G17A4.170, NADH-ubiquinone oxidoreductase 19.3 kDa subunit, mitochondrial, Neurospora crassa

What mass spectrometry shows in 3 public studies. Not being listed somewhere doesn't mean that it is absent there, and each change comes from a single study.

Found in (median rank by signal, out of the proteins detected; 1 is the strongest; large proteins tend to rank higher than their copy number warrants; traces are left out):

mycelium	no. 1300 of 3600 (1 study)
cultured cells	no. 1400 of 3200 (2 studies, 970 to 1900)
conidia	no. 1700 of 3600 (1 study)